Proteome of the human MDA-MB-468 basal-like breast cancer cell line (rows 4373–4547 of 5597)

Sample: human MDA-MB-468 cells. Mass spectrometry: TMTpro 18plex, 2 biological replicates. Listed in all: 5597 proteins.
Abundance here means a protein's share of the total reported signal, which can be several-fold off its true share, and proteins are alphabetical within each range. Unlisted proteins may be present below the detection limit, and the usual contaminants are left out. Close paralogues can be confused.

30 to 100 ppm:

AAK1
ABCA2
ABHD12
ACADSB
ACBD6
AHDC1
AKT2
ALG13
ALG3
ALS2
ANKRD50
APBB2
APOBEC3B
ARHGAP21
ATP6V1B1
B2M
B4GALT1
BABAM1
BAP1
BLOC1S2
BLTP1
BLTP3B
BRCC3
C5orf22
CCDC59
CDC42EP4
CDCA2
CDK4
CHAF1A
CIRBP
CISD1
CNKSR1
CNOT2
COPZ1
CSNK1E
CSTF2T
CTSB
CUTC
CYHR1
DCAF10
DPY30
DSCC1
E2F4
EDEM3
EEF2K
EIF2AK1
EMC3
EPHX2
FAM177A1
FAM241B
FAR1
FASTKD1
FBXL8
FMNL2
FOXK1
GANC
GCSH
GHDC
GLTP
GNB2
GNPDA2
GOLM2
GSDME
H2AC20
H3Y2
HIKESHI
INPP5K
INTS15
INTS2
IRS1
ISOC2
ITFG1
JAK1
KIAA2013
KIF21A
LAMB2
LRWD1
LSM14B
MALT1
MAPKAP1
MARS2
MB
MET
MISP
MKLN1
MMGT1
MPPE1
MRFAP1
MRGBP
MRPS18B
MRPS26
MTARC1
MTCL1
MTMR2
MTO1
MYO9A
NAA16
NAGA
NBN
NCKIPSD
NCS1
NDUFC2
NIPA2
NME3
NOB1
NPTN
NRM
NSMCE3
NXN
OSBPL1A
P4HTM
PANK2
PBX1
PEDS1
PIK3CA
PISD
PLEKHA1
PNISR
PNPLA6
POMK
PPIL2
PRKD2
PTER
PTPN3
RAB23
RAB32
RABEP2
RALB
RBBP9
RBCK1
RBFOX2
RBM18
RDH14
RIN1
RPS27
SDR16C5
SETD1A
SHC1
SLC16A7
SLC4A2
SLC7A1
SMG8
SNCA
SNF8
SPG11
SREBF1
SSR3
SYNGR2
TARBP2
TC2N
TDP2
TFAP4
TGFBRAP1
TIMM23
TIMM29
TMEM41A
TNRC6A
TPCN1
TRPC4AP
TSR3
TST
TUT1
TUT7
UBE2L6
UBE2Z
UCKL1
UHRF2
URM1
VPS36
VPS54
WDR48
WDR91
WWP2
ZBTB21
ZNF609